**HexCer 18:1;O2/22:4**

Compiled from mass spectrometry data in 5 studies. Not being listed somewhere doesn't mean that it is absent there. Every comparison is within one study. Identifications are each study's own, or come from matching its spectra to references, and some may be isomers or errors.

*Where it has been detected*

- left ventricle (Homo sapiens): 2 studies
- T3M4 cells (Homo sapiens): 1 study
- liver (Mus musculus): 1 study
- liver tumor (Mus musculus): 1 study

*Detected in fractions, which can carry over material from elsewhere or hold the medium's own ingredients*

- SH-SY5Y cells, endolysosomes (Homo sapiens): 1 study